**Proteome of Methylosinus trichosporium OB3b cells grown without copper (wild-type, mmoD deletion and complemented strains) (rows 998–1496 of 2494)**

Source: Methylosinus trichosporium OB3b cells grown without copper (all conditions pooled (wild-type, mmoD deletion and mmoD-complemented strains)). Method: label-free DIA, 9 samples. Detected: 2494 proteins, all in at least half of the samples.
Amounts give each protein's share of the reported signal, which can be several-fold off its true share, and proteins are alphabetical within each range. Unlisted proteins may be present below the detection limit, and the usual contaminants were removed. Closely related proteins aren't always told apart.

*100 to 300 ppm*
- CQW49_00055 – Cytochrome b
- CQW49_05305 – NADH-quinone oxidoreductase subunit J
- CQW49_05355 – ATPase
- CQW49_05395 – FMN-binding glutamate synthase family protein
- CQW49_06175 – 5-formyltetrahydrofolate cyclo-ligase
- CQW49_06200 – Beta-N-acetylhexosaminidase
- CQW49_10190 – Caspase family p20 domain-containing protein
- CQW49_11570 – Uncharacterized protein
- CQW49_11945 – TlpA family protein disulfide reductase
- CQW49_12170 – Polyphenol oxidase
- CQW49_12655 – Antibiotic biosynthesis monooxygenase
- CQW49_13425 – GTP pyrophosphokinase rsh
- CQW49_14455 – DUF58 domain-containing protein
- CQW49_15610 – UPF0229 protein CQW49_15610
- CQW49_17485 – Glycosyl transferase
- CQW49_18140 – Right handed beta helix domain-containing protein
- CQW49_18170 – Iron dicitrate transport regulator FecR
- CQW49_18380 – Pyruvate kinase
- CQW49_19335 – Hydrogenase 4 subunit B
- CQW49_19875 – BAX inhibitor (BI)-1/YccA family protein
- CQW49_20255 – Zinc metalloprotease
- CQW49_20770 – MFS transporter
- CQW49_20905 – PepSY domain-containing protein
- CQW49_21085 – DUF4407 domain-containing protein
- CQW49_21265 – HTH DNA binding domain-containing protein
- CQW49_21430 – LLM class flavin-dependent oxidoreductase
- hisF – Imidazole glycerol phosphate synthase subunit HisF
- psd – Phosphatidylserine decarboxylase proenzyme
- purQ – Phosphoribosylformylglycinamidine synthase subunit PurQ
- ribD – Riboflavin biosynthesis protein RibD
- rpoZ – DNA-directed RNA polymerase subunit omega
- ubiB – 2-polyprenylphenol 6-hydroxylase
- xth – Exodeoxyribonuclease III

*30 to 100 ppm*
- ackA – Acetate kinase
- ald – Alanine dehydrogenase
- aroE – Shikimate dehydrogenase (NADP(+))
- aroQ – 3-dehydroquinate dehydratase
- atpB – ATP synthase subunit a
- ccmE – Cytochrome c-type biogenesis protein CcmE
- ccmI – C-type cytochrome biogenesis protein CcmI
- coaA – Pantothenate kinase
- cobA – Uroporphyrinogen-III C-methyltransferase
- cobO – Corrinoid adenosyltransferase
- cpaB – Flp pilus assembly protein CpaB
- CQW49_00020 – Peptidase M3
- CQW49_00025 – Flavin reductase family protein
- CQW49_00085 – L,D-transpeptidase
- CQW49_00225 – AraC family transcriptional regulator
- CQW49_00255 – PLP-dependent aminotransferase family protein
- CQW49_00260 – Rhodanese-like domain-containing protein
- CQW49_00275 – DUF541 domain-containing protein
- CQW49_00315 – Sulfotransferase family protein
- CQW49_00410 – Type II secretion system protein GspC N-terminal domain-containing protein
- CQW49_00510 – DUF541 domain-containing protein
- CQW49_00575 – Amidase
- CQW49_00605 – DUF2948 domain-containing protein
- CQW49_00695 – Glutathione S-transferase family protein
- CQW49_00875 – NUDIX domain-containing protein
- CQW49_00885 – Metallophosphatase
- CQW49_00890 – Uncharacterized protein
- CQW49_00950 – N-formylglutamate amidohydrolase
- CQW49_00980 – Phospho-2-dehydro-3-deoxyheptonate aldolase
- CQW49_00995 – Chromosome condensation regulator RCC1
- CQW49_01000 – Chromosome condensation regulator RCC1
- CQW49_01020 – Chromosome condensation regulator RCC1
- CQW49_01105 – chorismate mutase
- CQW49_01125 – Histone
- CQW49_01240 – Copper resistance protein CopD
- CQW49_01300 – TIGR01620 family protein
- CQW49_01350 – Uncharacterized protein
- CQW49_01390 – DUF59 domain-containing protein
- CQW49_01555 – histidine kinase
- CQW49_01560 – Response regulator
- CQW49_01600 – TatD family deoxyribonuclease
- CQW49_01645 – histidine kinase
- CQW49_01665 – histidine kinase
- CQW49_01690 – Ubiquinone-binding protein
- CQW49_01740 – Polyhydroxyalkanoic acid synthase
- CQW49_01755 – MFS transporter
- CQW49_01770 – DUF2147 domain-containing protein
- CQW49_01865 – Oxidoreductase
- CQW49_01980 – 1-acyl-sn-glycerol-3-phosphate acyltransferase
- CQW49_01985 – RNA 2',3'-cyclic phosphodiesterase
- CQW49_02000 – ABC transporter permease
- CQW49_02020 – Replicative DNA helicase
- CQW49_02105 – DUF1499 domain-containing protein
- CQW49_02125 – Iron dicitrate transport regulator FecR
- CQW49_02180 – Peptidase M23
- CQW49_02205 – Twin-arginine translocase subunit TatB
- CQW49_02245 – DUF2267 domain-containing protein
- CQW49_02250 – DUF2267 domain-containing protein
- CQW49_02305 – Glycosyltransferase family 2 protein
- CQW49_02325 – Tetratricopeptide repeat protein
- CQW49_02450 – Aminotransferase
- CQW49_02465 – Integrase
- CQW49_02630 – Cold-shock protein
- CQW49_02660 – HIT domain-containing protein
- CQW49_02760 – DUF459 domain-containing protein
- CQW49_02800 – Uncharacterized protein
- CQW49_02815 – Uncharacterized protein
- CQW49_02840 – Uncharacterized protein
- CQW49_02890 – SAM-dependent methyltransferase
- CQW49_02940 – PepSY domain-containing protein
- CQW49_03035 – DNA-binding response regulator
- CQW49_03045 – Putrescine-binding periplasmic protein
- CQW49_03115 – ABC-type transport auxiliary lipoprotein component domain-containing protein
- CQW49_03130 – MCE family protein
- CQW49_03205 – Uncharacterized protein
- CQW49_03235 – DUF1640 domain-containing protein
- CQW49_03295 – Polyphosphate kinase 2
- CQW49_03335 – Trehalose-6-phosphate synthase
- CQW49_03365 – Patatin
- CQW49_03540 – Hydrogenase expression/formation protein
- CQW49_03665 – Molecular chaperone
- CQW49_03720 – DUF177 domain-containing protein
- CQW49_03800 – Carboxymuconolactone decarboxylase family protein
- CQW49_03870 – TIGR02300 family protein
- CQW49_03895 – Glycosyltransferase family 2 protein
- CQW49_03965 – DNA-binding response regulator
- CQW49_04085 – peptidoglycan glycosyltransferase
- CQW49_04090 – DUF1214 domain-containing protein
- CQW49_04145 – Short-chain dehydrogenase
- CQW49_04195 – DUF1049 domain-containing protein
- CQW49_04315 – TonB-dependent receptor
- CQW49_04335 – Rhodanese domain-containing protein
- CQW49_04640 – Copper chaperone PCu(A)C
- CQW49_04660 – Uncharacterized protein
- CQW49_04685 – Glycosyltransferase family 1 protein
- CQW49_04705 – ATP-dependent helicase
- CQW49_04805 – Uncharacterized protein
- CQW49_04860 – Peptidase S16
- CQW49_04870 – Acyl-CoA thioesterase II
- CQW49_04885 – Crp/Fnr family transcriptional regulator
- CQW49_04915 – Cytochrome C biogenesis protein
- CQW49_04975 – CHAD domain-containing protein
- CQW49_05080 – Amidinotransferase
- CQW49_05290 – NADH-quinone oxidoreductase subunit M
- CQW49_05295 – NADH-quinone oxidoreductase subunit L
- CQW49_05465 – Type II toxin-antitoxin system PemK/MazF family toxin
- CQW49_05490 – HTH merR-type domain-containing protein
- CQW49_05565 – Polyhydroxyalkanoate depolymerase
- CQW49_05575 – Uncharacterized protein
- CQW49_05630 – Aldo/keto reductase
- CQW49_05715 – histidine kinase
- CQW49_05875 – Threonylcarbamoyl-AMP synthase
- CQW49_05970 – HlyD family secretion protein
- CQW49_06020 – Sigma-54-dependent Fis family transcriptional regulator
- CQW49_06055 – Peptidase P60
- CQW49_06085 – Cupin domain-containing protein
- CQW49_06170 – Uncharacterized protein
- CQW49_06300 – Alkaline proteinase inhibitor/ Outer membrane lipoprotein Omp19 domain-containing protein
- CQW49_06330 – DUF3501 domain-containing protein
- CQW49_06355 – Histidine phosphatase family protein
- CQW49_06380 – (2Fe-2S)-binding protein
- CQW49_06445 – Phasin domain-containing protein
- CQW49_06475 – Ubiquitin 3 binding protein But2 C-terminal domain-containing protein
- CQW49_06485 – Uncharacterized protein
- CQW49_06545 – ABC transporter ATP-binding protein
- CQW49_06680 – Uma2 family endonuclease
- CQW49_06770 – HlyC/CorC family transporter
- CQW49_06875 – Alpha/beta hydrolase
- CQW49_06960 – ATP-binding protein
- CQW49_07055 – Methyltransferase domain-containing protein
- CQW49_07095 – Restriction endonuclease subunit R
- CQW49_07210 – TonB-dependent receptor
- CQW49_07625 – Restriction endonuclease
- CQW49_07655 – Glycosyltransferase
- CQW49_08585 – DNA-binding response regulator
- CQW49_08640 – Protein FixC
- CQW49_08645 – Electron transfer flavoprotein subunit alpha/FixB family protein
- CQW49_08650 – Electron transfer flavoprotein subunit beta/FixA family protein
- CQW49_08715 – Nitrogenase iron-molybdenum cofactor biosynthesis protein NifE
- CQW49_08740 – Ferredoxin
- CQW49_08765 – Uncharacterized protein
- CQW49_08795 – Iron-sulfur cluster assembly accessory protein
- CQW49_08845 – Cyclohexadienyl dehydrogenase
- CQW49_09070 – Peptidase A2 domain-containing protein
- CQW49_09085 – AsmA family protein
- CQW49_09105 – Thiamine phosphate synthase
- CQW49_09255 – Short-chain dehydrogenase
- CQW49_09260 – Alpha/beta hydrolase
- CQW49_09295 – Peptidase M48
- CQW49_09305 – Salicylate 1-monooxygenase
- CQW49_09425 – Sugar kinase
- CQW49_09440 – Sulfate ABC transporter substrate-binding protein
- CQW49_09450 – Rrf2 family transcriptional regulator
- CQW49_09490 – Uncharacterized protein
- CQW49_09630 – Precorrin-6A synthase [deacetylating]
- CQW49_09685 – Sulfotransferase family protein
- CQW49_09690 – NAD-dependent epimerase
- CQW49_09695 – Pectate_lyase_3 domain-containing protein
- CQW49_09700 – TPR_REGION domain-containing protein
- CQW49_09710 – HAD family hydrolase
- CQW49_09720 – Class I SAM-dependent methyltransferase
- CQW49_09960 – PhoH family protein
- CQW49_09970 – HlyC/CorC family transporter
- CQW49_09995 – N-acetyltransferase
- CQW49_10085 – Lectin-like protein BA14k
- CQW49_10110 – Globin-coupled sensor protein
- CQW49_10120 – TldD/PmbA family protein
- CQW49_10295 – ChbG/HpnK family deacetylase
- CQW49_10305 – nicotinate-nucleotide diphosphorylase (carboxylating)
- CQW49_10310 – L-aspartate oxidase
- CQW49_10315 – DUF4202 domain-containing protein
- CQW49_10360 – Channel protein TolC
- CQW49_10375 – Acid phosphatase
- CQW49_10385 – Metallophosphoesterase
- CQW49_10530 – Pyridoxal phosphate homeostasis protein
- CQW49_10610 – Aminoglycoside phosphotransferase
- CQW49_10665 – TldD/PmbA family protein
- CQW49_10775 – dTTP/UTP pyrophosphatase
- CQW49_10870 – Putative nickel-responsive regulator
- CQW49_10940 – LPS-assembly lipoprotein
- CQW49_10975 – Co-chaperone DjlA N-terminal domain-containing protein
- CQW49_11050 – Uncharacterized protein
- CQW49_11115 – Carboxypeptidase regulatory-like domain-containing protein
- CQW49_11715 – Enoyl-CoA hydratase
- CQW49_11730 – Amine oxidase domain-containing protein
- CQW49_11880 – DUF1640 domain-containing protein
- CQW49_12000 – Organic solvent tolerance protein OstA
- CQW49_12005 – YbhB/YbcL family Raf kinase inhibitor-like protein
- CQW49_12055 – Potassium transporter TrkA
- CQW49_12155 – DUF971 domain-containing protein
- CQW49_12175 – Methyltransferase
- CQW49_12185 – Amino acid permease
- CQW49_12265 – Metal ABC transporter substrate-binding protein
- CQW49_12270 – DUF3617 domain-containing protein
- CQW49_12295 – FAA hydrolase family protein
- CQW49_12430 – Phosphoesterase
- CQW49_12490 – Flagellar protein FliT
- CQW49_12510 – SCO family protein
- CQW49_12515 – Copper chaperone PCu(A)C
- CQW49_12570 – Aldolase
- CQW49_12625 – Transglutaminase family protein
- CQW49_12675 – Hemin ABC transporter substrate-binding protein
- CQW49_12820 – peptidoglycan lytic exotransglycosylase
- CQW49_12855 – Acyl dehydratase
- CQW49_12885 – Hsp20/alpha crystallin family protein
- CQW49_12950 – Enoyl-CoA hydratase
- CQW49_12980 – Trehalose-6-phosphate synthase
- CQW49_13140 – LysR family transcriptional regulator
- CQW49_13260 – Response regulator
- CQW49_13330 – Glycosyltransferase family 2 protein
- CQW49_13335 – Methyltransferase
- CQW49_13350 – glycine dehydrogenase (aminomethyl-transferring)
- CQW49_13395 – Lytic transglycosylase
- CQW49_13560 – TonB-dependent siderophore receptor
- CQW49_13610 – D-alanyl-D-alanine carboxypeptidase
- CQW49_13650 – Efflux RND transporter periplasmic adaptor subunit
- CQW49_13670 – RNA polymerase sigma factor
- CQW49_13715 – Carrier domain-containing protein
- CQW49_13740 – Cytochrome c prime
- CQW49_13745 – Peroxiredoxin
- CQW49_13750 – Sulfurtransferase
- CQW49_13755 – Dienelactone hydrolase family protein
- CQW49_13935 – Helicase
- CQW49_13945 – 5'-deoxynucleotidase
- CQW49_14180 – G domain-containing protein
- CQW49_14315 – Nucleotidyltransferase family protein
- CQW49_14335 – Helix-hairpin-helix domain-containing protein
- CQW49_14385 – Quinoprotein dehydrogenase-associated putative ABC transporter substrate-binding protein
- CQW49_14400 – MBL fold metallo-hydrolase
- CQW49_14420 – Serine protease
- CQW49_14465 – VWA domain-containing protein
- CQW49_14475 – VWA domain-containing protein
- CQW49_14485 – MxaH protein
- CQW49_14495 – Oxygen sensor histidine kinase NreB
- CQW49_14580 – AAA family ATPase
- CQW49_14585 – Peptidase S8 and S53, subtilisin, kexin, sedolisin
- CQW49_14805 – Potassium transporter TrkA
- CQW49_14835 – Copper-translocating P-type ATPase
- CQW49_14990 – Oxidoreductase
- CQW49_15130 – Response regulator receiver protein
- CQW49_15380 – Uncharacterized protein
- CQW49_15430 – Dihydrofolate synthase/folylpolyglutamate synthase
- CQW49_15445 – Glycosyltransferase family 8 protein
- CQW49_15470 – DUF3772 domain-containing protein
- CQW49_15475 – YfhO family protein
- CQW49_15540 – Pseudouridine synthase
- CQW49_15570 – DUF4337 domain-containing protein
- CQW49_15575 – DUF447 domain-containing protein
- CQW49_15595 – (5-formylfuran-3-yl)methyl phosphate synthase
- CQW49_15635 – Dehydratase
- CQW49_15685 – TIR domain-containing protein
- CQW49_15740 – Lycopene beta cyclase
- CQW49_15960 – Porin family protein
- CQW49_16065 – Molybdopterin-synthase adenylyltransferase MoeB
- CQW49_16070 – RidA family protein
- CQW49_16090 – Periplasmic protein-like protein
- CQW49_16190 – SnoaL-like domain-containing protein
- CQW49_16235 – DNA-binding response regulator
- CQW49_16250 – Glycosyl transferase
- CQW49_16335 – VOC family protein
- CQW49_16360 – DUF2442 domain-containing protein
- CQW49_16380 – Alpha/beta hydrolase
- CQW49_16495 – ImmA/IrrE family metallo-endopeptidase
- CQW49_16530 – Glyco_trans_2-like domain-containing protein
- CQW49_16550 – Glutathione S-transferase family protein
- CQW49_16615 – Formate dehydrogenase
- CQW49_16635 – Formate dehydrogenase subunit gamma
- CQW49_16640 – LysR family transcriptional regulator
- CQW49_16720 – Epimerase
- CQW49_16755 – LLM class flavin-dependent oxidoreductase
- CQW49_16875 – histidine kinase
- CQW49_16895 – TolC family protein
- CQW49_16905 – Phosphoglycerate mutase
- CQW49_16930 – Xanthine dehydrogenase
- CQW49_16935 – LLM class flavin-dependent oxidoreductase
- CQW49_16945 – MarR family transcriptional regulator
- CQW49_16950 – Thioredoxin
- CQW49_17005 – Crp/Fnr family transcriptional regulator
- CQW49_17030 – Lysophospholipase
- CQW49_17090 – ABC transporter
- CQW49_17115 – Phosphorylase
- CQW49_17225 – PNPLA domain-containing protein
- CQW49_17240 – GMC family oxidoreductase
- CQW49_17245 – Cytochrome c domain-containing protein
- CQW49_17325 – Pilus formation protein N-terminal domain-containing protein
- CQW49_17465 – MaoC_dehydrat_N domain-containing protein
- CQW49_17550 – DUF4833 domain-containing protein
- CQW49_17615 – DUF2093 domain-containing protein
- CQW49_17645 – DNA-binding response regulator
- CQW49_17655 – Cold-shock protein
- CQW49_17730 – DUF2332 domain-containing protein
- CQW49_17755 – Cytochrome C
- CQW49_17850 – Cobaltochelatase subunit CobN
- CQW49_17870 – RimK family alpha-L-glutamate ligase
- CQW49_17940 – G domain-containing protein
- CQW49_18085 – PhnA protein
- CQW49_18120 – Iron dicitrate transport regulator FecR
- CQW49_18195 – Uncharacterized protein
- CQW49_18295 – Uncharacterized protein
- CQW49_18300 – Uncharacterized protein
- CQW49_18470 – Sulfate ABC transporter substrate-binding protein
- CQW49_18485 – Sulfate ABC transporter ATP-binding protein
- CQW49_18545 – CarD family transcriptional regulator
- CQW49_18605 – Uncharacterized protein
- CQW49_18620 – DUF2155 domain-containing protein
- CQW49_18635 – Flagellin
- CQW49_18700 – Uncharacterized protein
- CQW49_18725 – Flagellar motor switch protein FliM
- CQW49_18805 – Uncharacterized protein
- CQW49_18835 – Transcription elongation factor
- CQW49_18990 – UPF0225 protein
- CQW49_19045 – Energy transducer TonB
- CQW49_19150 – Uncharacterized protein
- CQW49_19340 – Formate hydrogenlyase
- CQW49_19365 – Porin
- CQW49_19435 – DNA-binding response regulator
- CQW49_19515 – Riboflavin synthase
- CQW49_19550 – Cupin domain-containing protein
- CQW49_19555 – OmpA-like domain-containing protein
- CQW49_19785 – Divergent polysaccharide deacetylase family protein
- CQW49_19805 – Caspase family p20 domain-containing protein
- CQW49_19830 – Porin family protein
- CQW49_19860 – Channel protein TolC
- CQW49_19865 – CusA/CzcA family heavy metal efflux RND transporter
- CQW49_19970 – Uncharacterized protein
- CQW49_20075 – Small metal-binding protein
- CQW49_20305 – 2'-deoxycytidine 5'-triphosphate deaminase
- CQW49_20310 – Sulfite reductase subunit A
- CQW49_20330 – Ni/Fe hydrogenase subunit alpha
- CQW49_20430 – Radical SAM protein
- CQW49_20635 – DUF1501 domain-containing protein
- CQW49_20685 – YkgJ family cysteine cluster protein
- CQW49_20780 – Restriction endonuclease
- CQW49_20825 – Copper oxidase
- CQW49_20850 – ABC transporter ATP-binding protein
- CQW49_20855 – Lipoprotein-releasing system transmembrane subunit LolC
- CQW49_20860 – Short chain dehydrogenase
- CQW49_20890 – LytTR family transcriptional regulator
- CQW49_20970 – Capsule biosynthesis protein
- CQW49_21010 – Class I SAM-dependent methyltransferase
- CQW49_21030 – Methionine gamma-lyase
- CQW49_21080 – Cell envelope biogenesis protein LolA
- CQW49_21175 – tRNA nucleotidyltransferase
- CQW49_21210 – Alpha-ketoglutarate-dependent dioxygenase AlkB
- CQW49_21390 – DUF2252 domain-containing protein
- CQW49_21405 – Non-ribosomal peptide synthetase
- CQW49_21410 – Carrier domain-containing protein
- CQW49_21470 – Carrier domain-containing protein
- CQW49_21485 – Carrier domain-containing protein
- CQW49_21520 – Cytochrome P450
- CQW49_21530 – Uncharacterized protein
- CQW49_21535 – Uncharacterized protein
- CQW49_21625 – PIN domain-containing protein
- CQW49_21870 – TonB-dependent siderophore receptor
- CQW49_22075 – MBL fold metallo-hydrolase
- CQW49_22210 – LysR family transcriptional regulator
- CQW49_22335 – Phosphatidylserine synthase
- CQW49_22740 – DEAD/DEAH box helicase
- CQW49_22825 – Chloride channel protein
- CQW49_23030 – DUF2164 domain-containing protein
- CQW49_23165 – Uncharacterized protein
- CQW49_23365 – Efflux transporter periplasmic adaptor subunit
- CQW49_23380 – N(5)-hydroxyornithine transformylase PvdF
- ctaA – Heme A synthase
- ctaD – Cytochrome c oxidase subunit 1
- dapB – 4-hydroxy-tetrahydrodipicolinate reductase
- dapF – Diaminopimelate epimerase
- ddpX – D-alanyl-D-alanine dipeptidase
- def – Peptide deformylase
- dksA – RNA polymerase-binding transcription factor DksA
- dnaX – DNA polymerase III subunit gamma/tau
- dprA – DNA-protecting protein DprA
- dut – Deoxyuridine 5'-triphosphate nucleotidohydrolase
- fabZ – 3-hydroxyacyl-[acyl-carrier-protein] dehydratase FabZ
- fixJ – DNA-binding response regulator
- flgI – Flagellar P-ring protein
- fliN – Flagellar motor switch protein FliN
- fmt – Methionyl-tRNA formyltransferase
- folE – GTP cyclohydrolase 1
- folK – 2-amino-4-hydroxy-6-hydroxymethyldihydropteridine pyrophosphokinase
- ftsE – Cell division ATP-binding protein FtsE
- ftsZ – Cell division protein FtsZ
- gcvPA – Probable glycine dehydrogenase (decarboxylating) subunit 1
- gcvT – aminomethyltransferase
- glnD – Bifunctional uridylyltransferase/uridylyl-removing enzyme
- glnE – Bifunctional glutamine synthetase adenylyltransferase/adenylyl-removing enzyme
- glpK – Glycerol kinase
- glpX – Fructose-1,6-bisphosphatase
- gph – Phosphoglycolate phosphatase
- gpsA – Glycerol-3-phosphate dehydrogenase
- gpt – Xanthine-guanine phosphoribosyltransferase
- grxC – Glutaredoxin
- hemA – 5-aminolevulinate synthase
- hemH – Ferrochelatase
- hfq – RNA-binding protein Hfq
- hisN – Histidinol-phosphatase
- hpnH – Hopanoid biosynthesis associated radical SAM protein HpnH
- lipB – Octanoyltransferase
- lldD – Alpha-hydroxy-acid oxidizing protein
- lysA – Diaminopimelate decarboxylase
- mce – Methylmalonyl-CoA epimerase
- metC – Cystathionine beta-lyase
- metXA – Homoserine O-acetyltransferase
- mfd – Transcription-repair-coupling factor
- mgtA – Magnesium-transporting ATPase, P-type 1
- mnmE – tRNA modification GTPase MnmE
- mntH – Divalent metal cation transporter MntH
- modA – Molybdate ABC transporter substrate-binding protein
- murB – UDP-N-acetylenolpyruvoylglucosamine reductase
- murD – UDP-N-acetylmuramoylalanine--D-glutamate ligase
- murI – Glutamate racemase
- mutL – DNA mismatch repair protein MutL
- mutM – Formamidopyrimidine-DNA glycosylase
- nadE – Glutamine-dependent NAD(+) synthetase
- nadK – NAD kinase
- nifB – FeMo cofactor biosynthesis protein NifB
- nifS – Cysteine desulfurase
- nifT – Putative nitrogen fixation protein NifT
- nifX – Nitrogen fixation protein NifX
- nnrD – Bifunctional NAD(P)H-hydrate repair enzyme
- nth – Endonuclease III
- panB – 3-methyl-2-oxobutanoate hydroxymethyltransferase
- parE – DNA topoisomerase 4 subunit B
- pdxA – 4-hydroxythreonine-4-phosphate dehydrogenase
- pdxH – Pyridoxine/pyridoxamine 5'-phosphate oxidase
- plsY – Glycerol-3-phosphate acyltransferase
- prmA – Ribosomal protein L11 methyltransferase
- proB – Glutamate 5-kinase
- pth – Peptidyl-tRNA hydrolase
- purM – Phosphoribosylformylglycinamidine cyclo-ligase
- pyrB – Aspartate carbamoyltransferase
- pyrF – Orotidine 5'-phosphate decarboxylase
- rbfA – Ribosome-binding factor A
- rdgB – dITP/XTP pyrophosphatase
- recN – DNA repair protein RecN
- repA – Plasmid partitioning protein RepA
- repB – Plasmid partitioning protein RepB
- rimP – Ribosome maturation factor RimP
- rnc – Ribonuclease 3
- rnd – Ribonuclease D
- rnhB – Ribonuclease HII
- rpiA – Ribose-5-phosphate isomerase A
- rpmC – 50S ribosomal protein L29
- rpoH – RNA polymerase sigma factor RpoH
- rppH – RNA pyrophosphohydrolase
- rpsT – 30S ribosomal protein S20
- rpsU – 30S ribosomal protein S21
- rsmI – Ribosomal RNA small subunit methyltransferase I
- ruvB – Holliday junction ATP-dependent DNA helicase RuvB
- sdhD – Succinate dehydrogenase hydrophobic membrane anchor subunit
- selO – Protein adenylyltransferase SelO
- surE – 5'-nucleotidase SurE
- tatA – Sec-independent protein translocase protein TatA
- tgt – Queuine tRNA-ribosyltransferase
- thiG – Thiazole synthase
- thrB – Homoserine kinase
- thyX – Flavin-dependent thymidylate synthase
- trkD – Probable potassium transport system protein Kup
- trmB – tRNA (guanine-N(7)-)-methyltransferase
- trpD – Anthranilate phosphoribosyltransferase
- truB – tRNA pseudouridine synthase B
- uppP – Undecaprenyl-diphosphatase
- ureB – Urease subunit beta
- ureC – Urease subunit alpha
- urtA – Urea ABC transporter substrate-binding protein
- yajC – Sec translocon accessory complex subunit YajC